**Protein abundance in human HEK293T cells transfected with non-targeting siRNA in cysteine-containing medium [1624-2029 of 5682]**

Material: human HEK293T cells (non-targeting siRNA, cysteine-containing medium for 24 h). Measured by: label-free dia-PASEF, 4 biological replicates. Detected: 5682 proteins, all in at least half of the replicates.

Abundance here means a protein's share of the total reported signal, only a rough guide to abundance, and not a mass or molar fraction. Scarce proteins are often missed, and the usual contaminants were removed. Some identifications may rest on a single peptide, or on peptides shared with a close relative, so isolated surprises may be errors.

rank	gene	protein name	share (ppm)	seen in
1624	SCAMP3	Secretory carrier-associated membrane protein 3	68	4/4
1625	ETF1	Eukaryotic peptide chain release factor subunit 1	67	4/4
1626	ERVK3-1	Endogenous retrovirus group K3 member 1	67	4/4
1627	PDCD4	Programmed cell death protein 4	67	4/4
1628	LYRM7	Complex III assembly factor LYRM7	67	4/4
1629	NOPCHAP1	NOP protein chaperone 1	67	4/4
1630	FAM168A	Protein FAM168A	67	4/4
1631	SNCG	Gamma-synuclein	67	4/4
1632	MSH6	DNA mismatch repair protein Msh6	67	4/4
1633	GAPVD1	GTPase-activating protein and VPS9 domain-containing protein 1	67	4/4
1634	SNX2	Sorting nexin-2	67	4/4
1635	AHCYL1	S-adenosylhomocysteine hydrolase-like protein 1	67	4/4
1636	SLC39A10	Zinc transporter ZIP10	67	4/4
1637	CD81	CD81 antigen	67	4/4
1638	TXNL1	Thioredoxin-like protein 1	67	4/4
1639	PPP5C	Serine/threonine-protein phosphatase 5	67	4/4
1640	MAP7D1	MAP7 domain-containing protein 1	66	4/4
1641	KPNA1	Importin subunit alpha-5	66	4/4
1642	CREB5	Cyclic AMP-responsive element-binding protein 5	66	4/4
1643	PSMD12	26S proteasome non-ATPase regulatory subunit 12	66	4/4
1644	PCBD2	Pterin-4-alpha-carbinolamine dehydratase 2	66	4/4
1645	TNRC6B	Trinucleotide repeat-containing gene 6B protein	66	4/4
1646	POLA2	DNA polymerase alpha subunit B	66	4/4
1647	KIF11	Kinesin-like protein KIF11	66	4/4
1648	PGM1	Phosphoglucomutase-1	66	4/4
1649	PPP1R7	Protein phosphatase 1 regulatory subunit 7	66	4/4
1650	PLPBP	Pyridoxal phosphate homeostasis protein	66	4/4
1651	RBM4B	RNA-binding protein 4B	66	4/4
1652	HPCAL1	Hippocalcin-like protein 1	66	4/4
1653	NDE1	Nuclear distribution protein nudE homolog 1	66	4/4
1654	TPP1	Tripeptidyl-peptidase 1	66	4/4
1655	CEP43	Centrosomal protein 43	66	4/4
1656	ZNF346	Zinc finger protein 346	66	4/4
1657	SYF2	Pre-mRNA-splicing factor SYF2	66	4/4
1658	LARP4	La-related protein 4	66	4/4
1659	EPRS1	Bifunctional glutamate/proline--tRNA ligase	65	4/4
1660	OLA1	Obg-like ATPase 1	65	4/4
1661	STOML2	Stomatin-like protein 2, mitochondrial	65	4/4
1662	RFC1	Replication factor C subunit 1	65	4/4
1663	ERC1	ELKS/Rab6-interacting/CAST family member 1	65	4/4
1664	RBM41	RNA-binding protein 41	65	4/4
1665	CFAP36	Cilia- and flagella-associated protein 36	65	4/4
1666	AHCTF1	Protein ELYS	65	4/4
1667	KDM3B	Lysine-specific demethylase 3B	65	4/4
1668	AMPD2	AMP deaminase 2	65	4/4
1669	PPP4R3A	Serine/threonine-protein phosphatase 4 regulatory subunit 3A	65	4/4
1670	SBDS	Ribosome maturation protein SBDS	65	4/4
1671	RRP36	Ribosomal RNA processing protein 36 homolog	65	4/4
1672	ZNF330	Zinc finger protein 330	65	4/4
1673	MRPL32	Large ribosomal subunit protein bL32m	65	4/4
1674	THTPA	Thiamine-triphosphatase	65	4/4
1675	RTN3	Reticulon-3	65	4/4
1676	PSMB3	Proteasome subunit beta type-3	64	4/4
1677	CORO1B	Coronin-1B	64	4/4
1678	CTR9	RNA polymerase-associated protein CTR9 homolog	64	4/4
1679	HGS	Hepatocyte growth factor-regulated tyrosine kinase substrate	64	4/4
1680	WASF2	Actin-binding protein WASF2	64	4/4
1681	CNPY4	Protein canopy homolog 4	64	4/4
1682	RANGRF	Ran guanine nucleotide release factor	64	4/4
1683	RAP1A	Ras-related protein Rap-1A	64	4/4
1684	CRTC1	CREB-regulated transcription coactivator 1	64	4/4
1685	STEEP1	STING ER exit protein	64	4/4
1686	COX6C	Cytochrome c oxidase subunit 6C	64	4/4
1687	FARSA	Phenylalanine--tRNA ligase alpha subunit	64	4/4
1688	DLD	Dihydrolipoyl dehydrogenase, mitochondrial	64	4/4
1689	BLOC1S3	Biogenesis of lysosome-related organelles complex 1 subunit 3	64	4/4
1690	RTF2	Replication termination factor 2	64	4/4
1691	CDKN2AIPNL	CDKN2AIP N-terminal-like protein	64	4/4
1692	QKI	KH domain-containing RNA-binding protein QKI	64	4/4
1693	RO60	RNA-binding protein RO60	63	4/4
1694	SRXN1	Sulfiredoxin-1	63	4/4
1695	MED22	Mediator of RNA polymerase II transcription subunit 22	63	4/4
1696	MACROH2A1	Core histone macro-H2A.1	63	4/4
1697	FOXK1	Forkhead box protein K1	63	4/4
1698	WASHC3	WASH complex subunit 3	63	4/4
1699	MED21	Mediator of RNA polymerase II transcription subunit 21	63	4/4
1700	CUL5	Cullin-5	63	4/4
1701	SFXN1	Sideroflexin-1	63	4/4
1702	BABAM1	BRISC and BRCA1-A complex member 1	63	4/4
1703	OXSR1	Serine/threonine-protein kinase OSR1	63	4/4
1704	ESS2	Splicing factor ESS-2 homolog	63	4/4
1705	DAG1	Dystroglycan 1	63	4/4
1706	MIA3	Transport and Golgi organization protein 1 homolog	63	4/4
1707	ARPC3	Actin-related protein 2/3 complex subunit 3	63	4/4
1708	RNF220	E3 ubiquitin-protein ligase RNF220	63	4/4
1709	TAF7	Transcription initiation factor TFIID subunit 7	63	4/4
1710	TASOR2	Protein TASOR 2	63	4/4
1711	CAD	Multifunctional protein CAD	63	4/4
1712	SCAF8	SR-related and CTD-associated factor 8	63	4/4
1713	TCEAL1	Transcription elongation factor A protein-like 1	63	4/4
1714	KARS1	Lysine--tRNA ligase	63	4/4
1715	NIFK	MKI67 FHA domain-interacting nucleolar phosphoprotein	63	4/4
1716	FKBP15	FK506-binding protein 15	63	4/4
1717	USP5	Ubiquitin carboxyl-terminal hydrolase 5	63	4/4
1718	DNAJC12	DnaJ homolog subfamily C member 12	62	4/4
1719	MRPS31	Small ribosomal subunit protein mS31	62	4/4
1720	MAGOH	Protein mago nashi homolog	62	4/4
1721	ISCA2	Iron-sulfur cluster assembly 2 homolog, mitochondrial	62	4/4
1722	PDLIM7	PDZ and LIM domain protein 7	62	4/4
1723	LIG1	DNA ligase 1	62	4/4
1724	RAMAC	RNA guanine-N7 methyltransferase activating subunit	62	4/4
1725	CCDC25	Coiled-coil domain-containing protein 25	62	4/4
1726	TOR1AIP1	Torsin-1A-interacting protein 1	62	4/4
1727	PDHA1	Pyruvate dehydrogenase E1 component subunit alpha, somatic form, mitochondrial	62	4/4
1728	ARPC5	Actin-related protein 2/3 complex subunit 5	62	4/4
1729	UBL5	Ubiquitin-like protein 5	61	4/4
1730	SLC7A6OS	Probable RNA polymerase II nuclear localization protein SLC7A6OS	61	4/4
1731	SAR1A	Small COPII coat GTPase SAR1A	61	4/4
1732	JUND	Transcription factor JunD	61	4/4
1733	CORO1C	Coronin-1C	61	4/4
1734	XRN2	5'-3' exoribonuclease 2	61	4/4
1735	MGA	MAX gene-associated protein	61	4/4
1736	SQSTM1	Sequestosome-1	61	4/4
1737	CTBP2	C-terminal-binding protein 2	61	4/4
1738	SCARB2	Lysosome membrane protein 2	61	4/4
1739	BLVRB	Flavin reductase (NADPH)	61	4/4
1740	MED10	Mediator of RNA polymerase II transcription subunit 10	61	4/4
1741	PPFIA1	Liprin-alpha-1	61	4/4
1742	BZW1	eIF5-mimic protein 2	61	4/4
1743	NAPG	Gamma-soluble NSF attachment protein	61	4/4
1744	ACBD3	Golgi resident protein GCP60	61	4/4
1745	NOP53	Ribosome biogenesis protein NOP53	61	4/4
1746	PPM1B	Protein phosphatase 1B	61	4/4
1747	DDX23	Probable ATP-dependent RNA helicase DDX23	61	4/4
1748	KCTD12	BTB/POZ domain-containing protein KCTD12	61	4/4
1749	LIMD1	LIM domain-containing protein 1	60	4/4
1750	KNSTRN	Small kinetochore-associated protein	60	4/4
1751	CKAP5	Cytoskeleton-associated protein 5	60	4/4
1752	SNAP23	Synaptosomal-associated protein 23	60	4/4
1753	EDC3	Enhancer of mRNA-decapping protein 3	60	4/4
1754	CDC42EP1	Cdc42 effector protein 1	60	4/4
1755	NAV1	Neuron navigator 1	60	4/4
1756	POLR2A	DNA-directed RNA polymerase II subunit RPB1	60	4/4
1757	RCHY1	RING finger and CHY zinc finger domain-containing protein 1	60	4/4
1758	DPYSL5	Dihydropyrimidinase-related protein 5	60	4/4
1759	AGFG1	Arf-GAP domain and FG repeat-containing protein 1	60	4/4
1760	PICALM	Phosphatidylinositol-binding clathrin assembly protein	60	4/4
1761	DDX19A	ATP-dependent RNA helicase DDX19A	60	4/4
1762	GNG5	Guanine nucleotide-binding protein G(I)/G(S)/G(O) subunit gamma-5	60	4/4
1763	SEPTIN11	Septin-11	60	4/4
1764	FEN1	Flap endonuclease 1	60	4/4
1765	GOT2	Aspartate aminotransferase, mitochondrial	60	4/4
1766	ITPA	Inosine triphosphate pyrophosphatase	60	4/4
1767	NBDY	Negative regulator of P-body association	60	4/4
1768	TRAFD1	TRAF-type zinc finger domain-containing protein 1	60	4/4
1769	UNK	RING finger protein unkempt homolog	60	4/4
1770	TUBAL3	Tubulin alpha chain-like 3	60	4/4
1771	AAGAB	Alpha- and gamma-adaptin-binding protein p34	59	4/4
1772	FARSB	Phenylalanine--tRNA ligase beta subunit	59	4/4
1773	CADM1	Cell adhesion molecule 1	59	4/4
1774	ERO1A	ERO1-like protein alpha	59	4/4
1775	TMF1	TATA element modulatory factor	59	4/4
1776	TTC4	Tetratricopeptide repeat protein 4	59	4/4
1777	TRIP6	Thyroid receptor-interacting protein 6	59	4/4
1778	NCAPG	Condensin complex subunit 3	59	4/4
1779	PPM1A	Protein phosphatase 1A	59	4/4
1780	ZNF830	Zinc finger protein 830	59	4/4
1781	IPO4	Importin-4	59	4/4
1782	FLNC	Filamin-C	58	4/4
1783	USP36	Ubiquitin carboxyl-terminal hydrolase 36	58	4/4
1784	BLOC1S5	Biogenesis of lysosome-related organelles complex 1 subunit 5	58	4/4
1785	POM121C	Nuclear envelope pore membrane protein POM 121C	58	4/4
1786	CARMIL2	Capping protein, Arp2/3 and myosin-I linker protein 2	58	4/4
1787	DAXX	Death domain-associated protein 6	58	4/4
1788	PSMC6	26S proteasome regulatory subunit 10B	58	4/4
1789	SLU7	Pre-mRNA-splicing factor SLU7	58	4/4
1790	UFC1	Ubiquitin-fold modifier-conjugating enzyme 1	58	4/4
1791	PROSER2	Proline and serine-rich protein 2	58	4/4
1792	NRBF2	Nuclear receptor-binding factor 2	58	4/4
1793	TJP1	Tight junction protein 1	58	4/4
1794	CASC3	Protein CASC3	58	4/4
1795	CHCHD6	MICOS complex subunit MIC25	58	4/4
1796	AP1B1	AP-1 complex subunit beta-1	58	4/4
1797	MLF2	Myeloid leukemia factor 2	58	4/4
1798	STRN4	Striatin-4	58	4/4
1799	TFRC	Transferrin receptor protein 1	58	4/4
1800	CCNT1	Cyclin-T1	58	4/4
1801	RBM12	RNA-binding protein 12	58	4/4
1802	CUX1	Homeobox protein cut-like 1	57	4/4
1803	G6PD	Glucose-6-phosphate 1-dehydrogenase	57	4/4
1804	TBL1XR1	F-box-like/WD repeat-containing protein TBL1XR1	57	4/4
1805	ACADM	Medium-chain specific acyl-CoA dehydrogenase, mitochondrial	57	4/4
1806	DDI2	Protein DDI1 homolog 2	57	4/4
1807	KPNA4	Importin subunit alpha-3	57	4/4
1808	NAA38	N-alpha-acetyltransferase 38, NatC auxiliary subunit	57	4/4
1809	GCC1	GRIP and coiled-coil domain-containing protein 1	57	4/4
1810	PRRC1	Protein PRRC1	57	4/4
1811	CASP3	Caspase-3	57	4/4
1812	GTF3C6	General transcription factor 3C polypeptide 6	57	4/4
1813	PGLS	6-phosphogluconolactonase	57	4/4
1814	LSM2	U6 snRNA-associated Sm-like protein LSm2	57	4/4
1815	IDI1	Isopentenyl-diphosphate Delta-isomerase 1	57	4/4
1816	MPI	Mannose-6-phosphate isomerase	57	4/4
1817	SH3GLB1	Endophilin-B1	57	4/4
1818	CTSC	Dipeptidyl peptidase 1	57	4/4
1819	ADSL	Adenylosuccinate lyase	57	4/4
1820	IFI30	Gamma-interferon-inducible lysosomal thiol reductase	56	4/4
1821	PAXX	Protein PAXX	56	4/4
1822	C5orf24	UPF0461 protein C5orf24	56	4/4
1823	CBLL1	E3 ubiquitin-protein ligase Hakai	56	4/4
1824	FDX2	Ferredoxin-2, mitochondrial	56	4/4
1825	NUDT9	ADP-ribose pyrophosphatase, mitochondrial	56	4/4
1826	COMT	Catechol O-methyltransferase	56	4/4
1827	SHMT2	Serine hydroxymethyltransferase, mitochondrial	56	4/4
1828	SUPT16H	FACT complex subunit SPT16	56	4/4
1829	SMARCAD1	SWI/SNF-related matrix-associated actin-dependent regulator of chromatin subfamily A containing DEAD/H box 1	56	4/4
1830	FAM32A	Protein FAM32A	56	4/4
1831	ARID1A	AT-rich interactive domain-containing protein 1A	56	4/4
1832	HARS1	Histidine--tRNA ligase, cytoplasmic	56	4/4
1833	MPHOSPH8	M-phase phosphoprotein 8	56	4/4
1834	CRABP2	Cellular retinoic acid-binding protein 2	56	4/4
1835	INS-IGF2/INS	Insulin, isoform 2	56	4/4
1836	BAX	Apoptosis regulator BAX	56	4/4
1837	ACTR3	Actin-related protein 3	56	4/4
1838	CPNE1	Copine-1	56	4/4
1839	AAK1	AP2-associated protein kinase 1	56	4/4
1840	WIPF2	WAS/WASL-interacting protein family member 2	55	4/4
1841	RAB3GAP2	Rab3 GTPase-activating protein non-catalytic subunit	55	4/4
1842	WDR43	WD repeat-containing protein 43	55	4/4
1843	MRPL34	Large ribosomal subunit protein bL34m	55	4/4
1844	PPME1	Protein phosphatase methylesterase 1	55	4/4
1845	CCNK	Cyclin-K	55	4/4
1846	MICAL3	[F-actin]-monooxygenase MICAL3	55	4/4
1847	MAP2K7	Dual specificity mitogen-activated protein kinase kinase 7	55	4/4
1848	CBR3	Carbonyl reductase [NADPH] 3	55	4/4
1849	TES	Testin	55	4/4
1850	YTHDF1	YTH domain-containing family protein 1	55	4/4
1851	FH	Fumarate hydratase, mitochondrial	55	4/4
1852	CDKN2C	Cyclin-dependent kinase 4 inhibitor C	55	4/4
1853	CMTR1	Cap-specific mRNA (nucleoside-2'-O-)-methyltransferase 1	55	4/4
1854	IRGQ	Immunity-related GTPase family Q protein	55	4/4
1855	BASP1	Brain acid soluble protein 1	55	4/4
1856	PLEC	Plectin	55	4/4
1857	MIS18A	Protein Mis18-alpha	55	4/4
1858	SIN3A	Paired amphipathic helix protein Sin3a	55	4/4
1859	PCYOX1	Prenylcysteine oxidase 1	55	4/4
1860	CDK9	Cyclin-dependent kinase 9	55	4/4
1861	GPRASP2	G-protein coupled receptor-associated sorting protein 2	55	4/4
1862	RBM25	RNA-binding protein 25	55	4/4
1863	PPID	Peptidyl-prolyl cis-trans isomerase D	55	4/4
1864	MRPS28	Small ribosomal subunit protein bS1m	55	4/4
1865	SP3	Transcription factor Sp3	55	4/4
1866	UGP2	UTP--glucose-1-phosphate uridylyltransferase	54	4/4
1867	CD47	Leukocyte surface antigen CD47	54	4/4
1868	IDE	Insulin-degrading enzyme	54	4/4
1869	CASP7	Caspase-7	54	4/4
1870	DCP1A	mRNA-decapping enzyme 1A	54	4/4
1871	CNN2	Calponin-2	54	4/4
1872	CIR1	Corepressor interacting with RBPJ 1	54	4/4
1873	RAB11FIP1	Rab11 family-interacting protein 1	54	4/4
1874	INPPL1	Phosphatidylinositol 3,4,5-trisphosphate 5-phosphatase 2	54	4/4
1875	HAUS6	HAUS augmin-like complex subunit 6	54	4/4
1876	RYBP	RING1 and YY1-binding protein	54	4/4
1877	COPE	Coatomer subunit epsilon	54	4/4
1878	SBNO1	Protein strawberry notch homolog 1	54	4/4
1879	P4HA1	Prolyl 4-hydroxylase subunit alpha-1	54	4/4
1880	SUGP1	SURP and G-patch domain-containing protein 1	54	4/4
1881	NIPBL	Nipped-B-like protein	54	4/4
1882	UBTF	Nucleolar transcription factor 1	54	4/4
1883	RNASEH2A	Ribonuclease H2 subunit A	54	4/4
1884	TOP2A	DNA topoisomerase 2-alpha	54	4/4
1885	RPS19BP1	Active regulator of SIRT1	54	4/4
1886	ANLN	Anillin	54	4/4
1887	TSNAX	Translin-associated protein X	54	4/4
1888	DLGAP5	Disks large-associated protein 5	54	4/4
1889	SUGP2	SURP and G-patch domain-containing protein 2	54	4/4
1890	RABEP2	Rab GTPase-binding effector protein 2	54	4/4
1891	OTUD5	OTU domain-containing protein 5	54	4/4
1892	ETFB	Electron transfer flavoprotein subunit beta	53	4/4
1893	LUZP1	Leucine zipper protein 1	53	4/4
1894	SUCLG1	Succinate--CoA ligase [ADP/GDP-forming] subunit alpha, mitochondrial	53	4/4
1895	OCLN	Occludin	53	4/4
1896	CRTC2	CREB-regulated transcription coactivator 2	53	4/4
1897	FOXK2	Forkhead box protein K2	53	4/4
1898	PINX1	PIN2/TERF1-interacting telomerase inhibitor 1	53	4/4
1899	KLC2	Kinesin light chain 2	53	4/4
1900	BBLN	Bublin coiled-coil protein	53	4/4
1901	GCC2	GRIP and coiled-coil domain-containing protein 2	53	4/4
1902	MICOS13	MICOS complex subunit MIC13	53	4/4
1903	ZNF148	Zinc finger protein 148	53	4/4
1904	PDS5A	Sister chromatid cohesion protein PDS5 homolog A	53	4/4
1905	COA5	Cytochrome c oxidase assembly factor 5	53	4/4
1906	RBM22	Pre-mRNA-splicing factor RBM22	53	4/4
1907	AK4	Adenylate kinase 4, mitochondrial	53	4/4
1908	TRMT10C	tRNA methyltransferase 10 homolog C	53	4/4
1909	CDC42	Cell division control protein 42 homolog	53	4/4
1910	PPP2CA	Serine/threonine-protein phosphatase 2A catalytic subunit alpha isoform	53	4/4
1911	REEP5	Receptor expression-enhancing protein 5	53	4/4
1912	CETN3	Centrin-3	53	4/4
1913	PTTG1	Securin	53	4/4
1914	COX7C	Cytochrome c oxidase subunit 7C, mitochondrial	53	4/4
1915	AKAP9	A-kinase anchor protein 9	53	4/4
1916	WASF1	Actin-binding protein WASF1	53	4/4
1917	PDCL	Phosducin-like protein	53	4/4
1918	RSF1	Remodeling and spacing factor 1	53	4/4
1919	LETM1	Mitochondrial proton/calcium exchanger protein	53	4/4
1920	NANS	N-acetylneuraminate-9-phosphate synthase	53	4/4
1921	OGFR	Opioid growth factor receptor	53	4/4
1922	ZNF787	Zinc finger protein 787	53	4/4
1923	COPRS	Coordinator of PRMT5 and differentiation stimulator	53	4/4
1924	CPSF7	Cleavage and polyadenylation specificity factor subunit 7	52	4/4
1925	NUSAP1	Nucleolar and spindle-associated protein 1	52	4/4
1926	BRMS1L	Breast cancer metastasis-suppressor 1-like protein	52	4/4
1927	COPZ1	Coatomer subunit zeta-1	52	4/4
1928	OGA	Protein O-GlcNAcase	52	4/4
1929	OTUD6B	Deubiquitinase OTUD6B	52	4/4
1930	PHACTR4	Phosphatase and actin regulator 4	52	4/4
1931	DUSP3	Dual specificity protein phosphatase 3	52	4/4
1932	UCHL5	Ubiquitin carboxyl-terminal hydrolase isozyme L5	52	4/4
1933	MSRB3	Methionine-R-sulfoxide reductase B3	52	4/4
1934	NDUFB10	NADH dehydrogenase [ubiquinone] 1 beta subcomplex subunit 10	52	4/4
1935	MID1	E3 ubiquitin-protein ligase Midline-1	52	4/4
1936	KMT2A	Histone-lysine N-methyltransferase 2A	52	4/4
1937	LENG1	Leukocyte receptor cluster member 1	52	4/4
1938	ARFGAP2	ADP-ribosylation factor GTPase-activating protein 2	52	4/4
1939	SPECC1L	Cytospin-A	52	4/4
1940	POLR2H	DNA-directed RNA polymerases I, II, and III subunit RPABC3	52	4/4
1941	NARS1	Asparagine--tRNA ligase, cytoplasmic	52	4/4
1942	ZNF629	Zinc finger protein 629	52	4/4
1943	KIAA1671	Uncharacterized protein KIAA1671	52	4/4
1944	MRI1	Methylthioribose-1-phosphate isomerase	52	4/4
1945	PLCH1	1-phosphatidylinositol 4,5-bisphosphate phosphodiesterase eta-1	52	4/4
1946	GGH	Gamma-glutamyl hydrolase	52	4/4
1947	NMT1	Glycylpeptide N-tetradecanoyltransferase 1	52	4/4
1948	ZCCHC9	Zinc finger CCHC domain-containing protein 9	51	4/4
1949	DIAPH1	Protein diaphanous homolog 1	51	4/4
1950	RAB5C	Ras-related protein Rab-5C	51	4/4
1951	MORC3	MORC family CW-type zinc finger protein 3	51	4/4
1952	USF2	Upstream stimulatory factor 2	51	4/4
1953	EHMT2	Histone-lysine N-methyltransferase EHMT2	51	4/4
1954	COPA	Coatomer subunit alpha	51	4/4
1955	MYH14	Myosin-14	51	4/4
1956	C1orf198	Uncharacterized protein C1orf198	51	4/4
1957	GTPBP4	GTP-binding protein 4	51	4/4
1958	HELLS	Lymphoid-specific helicase	51	4/4
1959	AK6	Adenylate kinase isoenzyme 6	51	4/4
1960	ALG13	UDP-N-acetylglucosamine transferase subunit ALG13	51	4/4
1961	DLAT	Dihydrolipoyllysine-residue acetyltransferase component of pyruvate dehydrogenase complex, mitochondrial	51	4/4
1962	EMC8	ER membrane protein complex subunit 8	51	4/4
1963	PPP1R14A	Protein phosphatase 1 regulatory subunit 14A	51	4/4
1964	CCDC186	Coiled-coil domain-containing protein 186	51	4/4
1965	RAB11FIP5	Rab11 family-interacting protein 5	51	4/4
1966	PPP4C	Serine/threonine-protein phosphatase 4 catalytic subunit	51	4/4
1967	RAD51AP1	RAD51-associated protein 1	51	4/4
1968	SHMT1	Serine hydroxymethyltransferase, cytosolic	51	4/4
1969	RAB7A	Ras-related protein Rab-7a	51	4/4
1970	FBL	rRNA 2'-O-methyltransferase fibrillarin	50	4/4
1971	GEMIN8	Gem-associated protein 8	50	4/4
1972	CTTNBP2NL	CTTNBP2 N-terminal-like protein	50	4/4
1973	LAMTOR1	Ragulator complex protein LAMTOR1	50	4/4
1974	PRKDC	DNA-dependent protein kinase catalytic subunit	50	4/4
1975	PSMD8	26S proteasome non-ATPase regulatory subunit 8	50	4/4
1976	GEMIN2	Gem-associated protein 2	50	4/4
1977	SMARCA5	SWI/SNF-related matrix-associated actin-dependent regulator of chromatin subfamily A member 5	50	4/4
1978	CBL	E3 ubiquitin-protein ligase CBL	50	4/4
1979	KIAA1191	Putative monooxygenase p33MONOX	50	4/4
1980	KIF2C	Kinesin-like protein KIF2C	50	4/4
1981	COPS3	COP9 signalosome complex subunit 3	50	4/4
1982	CAPNS1	Calpain small subunit 1	50	4/4
1983	SRCAP	Helicase SRCAP	50	4/4
1984	PHC2	Polyhomeotic-like protein 2	50	4/4
1985	CWC25	Pre-mRNA-splicing factor CWC25 homolog	50	4/4
1986	UBAC1	Ubiquitin-associated domain-containing protein 1	50	4/4
1987	ALDH7A1	Alpha-aminoadipic semialdehyde dehydrogenase	50	4/4
1988	RIDA	2-iminobutanoate/2-iminopropanoate deaminase	50	4/4
1989	TADA3	Transcriptional adapter 3	50	4/4
1990	IGF2BP3	Insulin-like growth factor 2 mRNA-binding protein 3	50	4/4
1991	PPIL1	Peptidyl-prolyl cis-trans isomerase-like 1	50	4/4
1992	ACBD6	Acyl-CoA-binding domain-containing protein 6	50	4/4
1993	IGF2R	Cation-independent mannose-6-phosphate receptor	49	4/4
1994	ETFA	Electron transfer flavoprotein subunit alpha, mitochondrial	49	4/4
1995	FXR2	RNA-binding protein FXR2	49	4/4
1996	GABARAPL2	Gamma-aminobutyric acid receptor-associated protein-like 2	49	4/4
1997	SEPHS1	Selenide, water dikinase 1	49	4/4
1998	TOM1	Target of Myb1 membrane trafficking protein	49	4/4
1999	LSM14B	Protein LSM14 homolog B	49	4/4
2000	DERPC	Decreased expression in renal and prostate cancer protein	49	4/4
2001	SIKE1	Suppressor of IKBKE 1	49	4/4
2002	RTRAF	RNA transcription, translation and transport factor protein	49	4/4
2003	WARS1	Tryptophan--tRNA ligase, cytoplasmic	49	4/4
2004	COPB1	Coatomer subunit beta	49	4/4
2005	LAP3	Cytosol aminopeptidase	49	4/4
2006	FAF1	FAS-associated factor 1	49	4/4
2007	HAUS1	HAUS augmin-like complex subunit 1	49	4/4
2008	BAD	Bcl2-associated agonist of cell death	49	4/4
2009	AGA	N(4)-(beta-N-acetylglucosaminyl)-L-asparaginase	49	4/4
2010	KLC4	Kinesin light chain 4	49	4/4
2011	SCRIB	Protein scribble homolog	49	4/4
2012	GTF2B	Transcription initiation factor IIB	49	4/4
2013	LPP	Lipoma-preferred partner	49	4/4
2014	GFM1	Elongation factor G, mitochondrial	49	4/4
2015	SPINDOC	Spindlin interactor and repressor of chromatin-binding protein	49	4/4
2016	GLA	Alpha-galactosidase A	49	4/4
2017	KPNA6	Importin subunit alpha-7	49	4/4
2018	NRGN	Neurogranin	49	4/4
2019	PRPH	Peripherin	49	2/4
2020	GABPA	GA-binding protein alpha chain	48	4/4
2021	CCDC85C	Coiled-coil domain-containing protein 85C	48	4/4
2022	VPS35	Vacuolar protein sorting-associated protein 35	48	4/4
2023	MPRIP	Myosin phosphatase Rho-interacting protein	48	4/4
2024	LRRC47	Leucine-rich repeat-containing protein 47	48	4/4
2025	FGFR1OP2	FGFR1 oncogene partner 2	48	4/4
2026	CYB5A	Cytochrome b5	48	4/4
2027	ACTN1	Alpha-actinin-1	48	4/4
2028	EIF4G3	Eukaryotic translation initiation factor 4 gamma 3	48	4/4
2029	HOXB9	Homeobox protein Hox-B9	48	4/4